# lacZ (Beta-galactosidase), Escherichia coli [P00722]

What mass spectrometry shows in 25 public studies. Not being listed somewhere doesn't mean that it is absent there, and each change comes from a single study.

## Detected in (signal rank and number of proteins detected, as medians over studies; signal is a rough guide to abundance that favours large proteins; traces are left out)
  adhered cells | rank 140 of 1000 (1 study)
  cultured cells | rank 510 of 1900 (22 studies, middle half 110 to 910)
  biofilm (Proteus mirabilis with Escherichia coli with Enterococcus faecalis) | rank 1500 of 5700 (1 study)
  biofilm (Proteus mirabilis with Escherichia coli) | rank 1500 of 5300 (1 study)

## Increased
  dnaKJ deletion vs wild type — Escherichia coli MG1655 cells grown in LB — 11× (n=2)
  dnaKJ and lon deletion vs wild type — Escherichia coli MG1655 cells grown in LB — 16× (n=2)
  ssrA deletion vs wild type, both with pMW118 vector — Escherichia coli BW25113 cultures carrying the pMW118 vector — 1.8× (n=3)
  CP4-57 prophage deletion vs wild type, mid-log in LB — Escherichia coli MG1655 cultures — 1.6× (n=3)
  ssrA deletion vs wild type, mid-log in LB — Escherichia coli MG1655 cultures — 1.5× (n=3)

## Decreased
  nitroxoline-resistant mutant M10 vs wild type — Escherichia coli ATCC 25922 grown to early stationary phase in Mueller-Hinton broth — 2.4× (n=4)
  lon E240K suppressor vs rnpA49 parent, both at 40 C — Escherichia coli K-12 MG1655 cultures — 1.5× (n=2)
  K4M-derived strains (cnFDH) vs K4e parent (psFDH), during mevalonate production — formatotrophic engineered Escherichia coli strains carrying a mevalonate pathway plasmid, grown on formate and glucose — 3.9× (n=4)
  K4M* strain vs K4e parental strain, during mevalonate production — engineered formatotrophic Escherichia coli K4 strains carrying the mevalonate pathway plasmid — 5.1× (n=4)
  evolved K4Me1 vs K4e parental strain, during mevalonate production — engineered formatotrophic Escherichia coli K4 strains carrying the mevalonate pathway plasmid — 3.7× (n=4)
  evolved K4Me2 vs K4e parental strain, during mevalonate production — engineered formatotrophic Escherichia coli K4 strains carrying the mevalonate pathway plasmid — 3.7× (n=4)